== HERC1 (Probable E3 ubiquitin-protein ligase HERC1), Homo sapiens (entries 1 to 207 of 414) ==

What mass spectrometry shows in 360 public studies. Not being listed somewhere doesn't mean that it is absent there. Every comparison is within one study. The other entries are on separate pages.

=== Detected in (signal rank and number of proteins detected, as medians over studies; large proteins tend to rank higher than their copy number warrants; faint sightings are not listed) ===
- D283 Med cells; rank 670 of 9600 (1 study)
- RC-K8 cells; rank 700 of 7800 (1 study)
- subcutaneous adipose tissue; rank 500 of 3900 (2 studies, 75 to 940)
- prefrontal cortex; rank 960 of 8500 (1 study)
- KBM-7 cells; rank 900 of 7500 (1 study)
- JJN-3 cells; rank 1000 of 8400 (1 study)
- THP-1 macrophages (Homo sapiens with Vaccinia virus); rank 1000 of 7200 (1 study)
- NCI-H929 cells; rank 1200 of 8500 (1 study)
- K029A cells; rank 1000 of 6600 (1 study)
- pelvis bone marrow; rank 1000 of 5500 (1 study)
- vertebra bone marrow; rank 1100 of 5400 (1 study)
- skull; rank 1100 of 5100 (1 study)
- vertebra; rank 1200 of 5700 (1 study)
- HEK293T cells (Homo sapiens with Severe acute respiratory syndrome coronavirus 2); rank 1100 of 5200 (1 study)
- iPSC-derived neural cells; rank 1400 of 8300 (1 study)
- pelvis; rank 1300 of 5400 (1 study)
- HCCLM3 cells; rank 1300 of 5800 (1 study)
- MelJuso cells; rank 1100 of 3400 (1 study)
- temporal cortex; rank 1400 of 5300 (1 study)
- iPSC-derived cortical neurons; rank 1300 of 4600 (1 study)
- iPSC-derived macrophages; rank 1900 of 9100 (1 study)
- Panc-1 cells; rank 1900 of 8400 (3 studies, 290 to 5100)
- cultured breast cell line; rank 1800 of 6900 (1 study)
- cervical squamous cell carcinoma cells; rank 1800 of 6300 (1 study)
- BJ-5ta cells; rank 1800 of 6400 (1 study)
- OCI-Ly1 cells; rank 2000 of 7900 (1 study)
- white matter; rank 1900 of 6900 (1 study)
- 1321N1 cells; rank 2400 of 11000 (1 study)
- NALM-6 cells; rank 2100 of 8100 (1 study)
- skeletal muscle; rank 1700 of 5100 (1 study)
- fibroblasts (Homo sapiens with Murine respirovirus); rank 2000 of 7300 (1 study)
- SK-MEL-28 cells; rank 2600 of 11000 (1 study)
- blood serum; rank 910 of 1300 (1 study)
- visceral adipose tissue; rank 1200 of 2300 (1 study)
- bone marrow mesenchymal stem cells; rank 2200 of 7100 (1 study)
- osteoblasts; rank 2200 of 7100 (1 study)
- SaOS-2 cells; rank 2200 of 7000 (1 study)
- TEX cells; rank 2200 of 6800 (1 study)
- granulosa cells; rank 1800 of 4600 (1 study)
- iPSC-derived neuronal cells; rank 2400 of 7600 (1 study)
- osteosarcoma cells; rank 2300 of 7100 (1 study)
- NB1 cells; rank 2500 of 8300 (2 studies, 1900 to 3200)
- urothelial cells; rank 2400 of 7500 (1 study)
- LS180 cells; rank 2900 of 11000 (1 study)
- HaCaT cells (Homo sapiens with Human alphaherpesvirus 1); rank 2200 of 5800 (1 study)
- A549 cells (Homo sapiens with Simian adenovirus Y25 with Severe acute respiratory syndrome coronavirus 2); rank 2300 of 6400 (1 study)
- cultured cancer cells; rank 2600 of 8300 (1 study)
- HepAD38 cells; rank 1900 of 4400 (1 study)
- MRC-5 cells; rank 2300 of 5900 (1 study)
- Merkel cell carcinoma xenograft tumor (Homo sapiens with Mus musculus); rank 3000 of 11000 (1 study)
- urothelial cells (Homo sapiens with BK polyomavirus); rank 2600 of 7500 (1 study)
- MRC-5 cells (Homo sapiens with Simian adenovirus Y25 with Severe acute respiratory syndrome coronavirus 2); rank 2300 of 5900 (1 study)
- giant cell tumor of bone cells; rank 2500 of 7000 (1 study)
- A549 cells (Homo sapiens with Severe acute respiratory syndrome coronavirus 2); rank 1800 of 3600 (1 study)
- hepatocytes; rank 2200 of 5100 (1 study)
- SCaBER cells; rank 2300 of 5400 (1 study)
- fibroblasts (Homo sapiens with human cytomegalovirus); rank 2500 of 6600 (1 study)
- renal proximal tubular epithelial cells; rank 2700 of 7500 (1 study)
- hepatic stellate cells; rank 2500 of 6400 (1 study)
- umbilical vein endothelial cells; rank 2500 of 5900 (2 studies, 1100 to 3800)
- renal proximal tubular epithelial cells (Homo sapiens with BK polyomavirus); rank 2800 of 7500 (1 study)
- mesangial cells; rank 2600 of 6800 (1 study)
- fibroblasts; rank 2700 of 7000 (2 studies, 2100 to 3300)
- kidney tubular epithelial cells; rank 3100 of 9200 (1 study)
- KCNR cells; rank 3000 of 8700 (1 study)
- BT-20 cells; rank 2900 of 8100 (1 study)
- cardiac organoids; rank 2700 of 6600 (1 study)
- T-REx-293 cells; rank 3100 of 8900 (1 study)
- induced neurons; rank 2900 of 7600 (3 studies, 1600 to 4000)
- HFFF-TERT fibroblasts (Homo sapiens with Vaccinia virus); rank 2800 of 6900 (2 studies, 2700 to 2900)
- HFFF-TERT fibroblasts; rank 2800 of 6900 (2 studies, 2700 to 2900)
- pancreatic stellate cells; rank 2200 of 4200 (1 study)
- MAST109 cells; rank 3200 of 8700 (1 study)
- Purkinje cells; rank 2000 of 3400 (1 study)
- melanoma cells; rank 3000 of 7400 (1 study)
- cortical organoids; rank 2700 of 6100 (1 study)
- mesenchymal stem cells; rank 2900 of 6900 (2 studies, 2800 to 3000)
- TIG-3 cells; rank 2900 of 6700 (1 study)
- PSN1 cells; rank 3300 of 8900 (1 study)
- A549-hACE2 cells (Homo sapiens with Severe acute respiratory syndrome coronavirus 2); rank 2900 of 6700 (1 study)
- HaCaT cells; rank 3300 of 8400 (3 studies, 2200 to 3400)
- Mast97 cells; rank 3300 of 8700 (1 study)
- A549-hACE2 cells; rank 2900 of 6700 (1 study)
- blood outgrowth endothelial cells; rank 3300 of 8300 (1 study)
- MCF7 cells; rank 3000 of 6900 (13 studies, middle half 2400 to 4100)
- sperm; rank 3000 of 6800 (2 studies, 2000 to 4000)
- valve interstitial cells; rank 3200 of 7600 (1 study)
- THP-1 cells; rank 2800 of 5900 (5 studies, 1200 to 4900)
- liver sinusoidal endothelial cells; rank 3100 of 6800 (1 study)
- HUVEC; rank 3500 of 8900 (2 studies, 3400 to 3600)
- MM.1S cells; rank 3100 of 7000 (3 studies, 2700 to 4000)
- HFFF-TERT fibroblasts (Homo sapiens with human cytomegalovirus); rank 2800 of 5800 (1 study)
- HFFF-TERT fibroblasts (Homo sapiens with Human betaherpesvirus 5); rank 3100 of 7000 (2 studies, 2000 to 4300)
- NCI-H292 cells; rank 2900 of 6000 (1 study)
- MDA-MB-468 cells; rank 3100 of 6700 (3 studies, 2700 to 3200)
- A549-ACE2 cells (Homo sapiens with Severe acute respiratory syndrome coronavirus 2); rank 3000 of 6300 (1 study)
- blastocyst; rank 2900 of 5800 (1 study)
- SH-SY5Y cells; rank 3600 of 9000 (6 studies, 2300 to 5700)
- SK-BR-3 cells; rank 2900 of 5600 (1 study)
- HAP1 cells; rank 3200 of 7200 (8 studies, middle half 2300 to 3900)
- A549-ACE2 cells; rank 3000 of 6300 (1 study)
- hippocampal graft (Homo sapiens with Mus musculus); rank 3400 of 7600 (1 study)
- brain endothelial cells; rank 3600 of 8500 (1 study)
- aortic endothelial cells; rank 3600 of 8600 (1 study)
- HCT116 cells; rank 3200 of 6700 (11 studies, middle half 3100 to 4000)
- liver endothelial cells; rank 3600 of 8400 (1 study)
- BT-549 cells; rank 3400 of 7200 (2 studies, 3000 to 3700)
- kidney endothelial cells; rank 3600 of 8500 (1 study)
- U-937 cells; rank 3100 of 6100 (4 studies, 1900 to 3700)
- lung endothelial cells; rank 3600 of 8500 (1 study)
- embryonic stem cells; rank 3800 of 9300 (2 studies, 2900 to 4800)
- U2OS cells; rank 3400 of 7400 (7 studies, 2200 to 4600)
- A549 cells (Homo sapiens with Influenza A virus); rank 3700 of 8600 (3 studies, 3500 to 3700)
- cardiac endothelial cells; rank 3700 of 8400 (1 study)
- A673 cells; rank 3200 of 6300 (1 study)
- cultured adipocytes; rank 3100 of 6000 (1 study)
- H4 cells; rank 2900 of 5100 (1 study)
- HFFF2 cells; rank 3300 of 6700 (1 study)
- 22Rv1 cells; rank 3000 of 5500 (4 studies, 2600 to 3100)
- CA1 region of hippocampus; rank 3000 of 5300 (1 study)
- Huh7 cells; rank 4200 of 10000 (2 studies, 3100 to 5300)
- induced pluripotent stem cells; rank 3700 of 8000 (7 studies, 3000 to 5200)
- iPSC-derived neurons; rank 3600 of 7500 (4 studies, 2500 to 4400)
- HEK293 Flp-In cells; rank 3800 of 8400 (1 study)
- medulloblastoma tumor; rank 3800 of 8300 (1 study)
- iPSC-derived microglia; rank 3400 of 6700 (2 studies, 2200 to 4600)
- HFFF2 cells (Homo sapiens with Human betaherpesvirus 5); rank 3400 of 6800 (1 study)
- MFM223 and MDA-MB-231 cells; rank 3500 of 6900 (1 study)
- HBEC3-KT cells; rank 2800 of 4600 (1 study)
- SUM159PT cells; rank 3400 of 6400 (3 studies, 3300 to 3500)
- NCI-H1568 cells; rank 3500 of 7200 (1 study)
- OCI-AML2 cells; rank 2800 of 4400 (1 study)
- MIA PaCa-2 cells; rank 3400 of 6500 (2 studies, 2600 to 4200)
- LM2 cells; rank 3600 of 7400 (1 study)
- MV4-11 cells; rank 3700 of 7700 (2 studies, 3300 to 4100)
- colorectal cancer organoids; rank 3400 of 6200 (1 study)
- A375 cells; rank 3700 of 7400 (4 studies, 3000 to 4400)
- hTERT RPE-1 cells; rank 3800 of 7800 (2 studies, 3200 to 4400)
- hippocampus; rank 3100 of 5300 (1 study)
- Ramos cells; rank 3500 of 6700 (2 studies, 2700 to 4300)
- lentoid bodies; rank 4000 of 8700 (1 study)
- dermal lymphatic endothelial cells; rank 3000 of 4600 (1 study)
- COR-L24 cells; rank 4000 of 8500 (1 study)
- A549 cells (Homo sapiens with Human adenovirus C serotype 5); rank 3300 of 5600 (1 study)
- dentate gyrus; rank 3000 of 4900 (1 study)
- 2-cell embryo; rank 3400 of 6100 (1 study)
- cerebral organoids; rank 3200 of 5300 (2 studies, 1600 to 4800)
- pancreatic cancer cells; rank 3700 of 7000 (2 studies)
- germinal vesicle oocytes; rank 3400 of 6000 (1 study)
- GAMG cells; rank 3700 of 7000 (2 studies, 3200 to 4200)
- SK-MEL-2 cells; rank 4000 of 8000 (1 study)
- dermal microvascular endothelial cells; rank 3500 of 6500 (1 study)
- Jurkat cells; rank 3800 of 7500 (8 studies, middle half 3500 to 4300)
- MCF7 and T47D cells; rank 3800 of 7400 (1 study)
- liver spheroids; rank 3400 of 5900 (1 study)
- iPSC-derived dopaminergic neurons; rank 4100 of 8800 (1 study)
- T47D cells; rank 3400 of 5900 (3 studies, 3300 to 3500)
- HEK293T cells; rank 3500 of 6300 (10 studies, middle half 1300 to 4000)
- HEL92.1.7 cells; rank 3400 of 5800 (1 study)
- MCF10A cells; rank 3900 of 7500 (2 studies, 3700 to 4000)
- MEL202 R625G-DEG cells; rank 4000 of 7900 (1 study)
- Ewing sarcoma cells; rank 3800 of 7300 (1 study)
- ERα-CALUX cells; rank 3100 of 4700 (1 study)
- iPSC-derived astrocytes (Homo sapiens with JC polyomavirus); rank 3900 of 7600 (1 study)
- medulloblastoma; rank 4000 of 7700 (2 studies, 3700 to 4300)
- K562 cells; rank 3700 of 6500 (18 studies, middle half 2300 to 4000)
- SET-2 cells; rank 3500 of 5900 (1 study)
- HEK293 cells; rank 4200 of 8200 (10 studies, middle half 2900 to 5200)
- MD55A3 cells; rank 4000 of 7700 (1 study)
- brain; rank 3700 of 6300 (1 study)
- synovial membrane; rank 3800 of 7000 (1 study)
- EBC-1 cells; rank 3900 of 7100 (1 study)
- bladder cancer cell lines; rank 3200 of 4900 (1 study)
- HEL cells; rank 3400 of 5500 (1 study)
- testis; rank 3500 of 5700 (1 study)
- MDA-MB-231 cells; rank 3900 of 7000 (5 studies, 2400 to 5200)
- BT-474 cells; rank 3700 of 6100 (3 studies, 3200 to 3800)
- NCI-H660 cells; rank 4600 of 9500 (1 study)
- LNCaP cells; rank 4400 of 8800 (1 study)
- placenta barrier model; rank 4000 of 7000 (1 study)
- articular chondrocytes; rank 4000 of 7200 (1 study)
- VCaP cells; rank 4000 of 7100 (1 study)
- A549 cells; rank 4100 of 7300 (14 studies, middle half 3500 to 4300)
- intestinal epithelial cell monolayers; rank 3600 of 5500 (1 study)
- GSC456 glioblastoma stem cells; rank 4000 of 7000 (1 study)
- UT-7 cells; rank 3700 of 5900 (1 study)
- U1 cells (Homo sapiens with Human immunodeficiency virus 1); rank 3900 of 6400 (1 study)
- organotypic epidermis; rank 4000 of 6700 (1 study)
- KM12L4a cells; rank 3600 of 5600 (1 study)
- prostate cancer cells; rank 4400 of 8400 (2 studies, 2500 to 6400)
- LNCaP AI cells; rank 4000 of 6700 (1 study)
- HL-60 cells; rank 3700 of 5600 (2 studies, 3300 to 4000)
- KM12SM cells; rank 4000 of 6700 (1 study)
- HT-29 cells; rank 4500 of 8300 (4 studies, 3800 to 5200)
- SK-MEL-147 cells; rank 4400 of 8000 (1 study)
- neutrophils; rank 3500 of 5000 (1 study)
- SW620 cells; rank 4200 of 7300 (2 studies, 4000 to 4500)
- HMC3 cells; rank 4500 of 8200 (1 study)
- A431 cells; rank 4400 of 8000 (2 studies, 4300 to 4600)
- NCI-H1975 cells; rank 4400 of 7900 (1 study)
- T-ALL cells; rank 4300 of 7500 (1 study)
- LPS141 cells; rank 4500 of 8200 (1 study)
- Hs 578T cells; rank 3700 of 5500 (1 study)
- Flp-In 293 cells; rank 4400 of 7700 (1 study)
- KG-1 cells; rank 3900 of 6000 (1 study)
- glioblastoma cells; rank 4700 of 8700 (2 studies, 3000 to 6400)
- HMy2.C1R cells; rank 4400 of 7700 (1 study)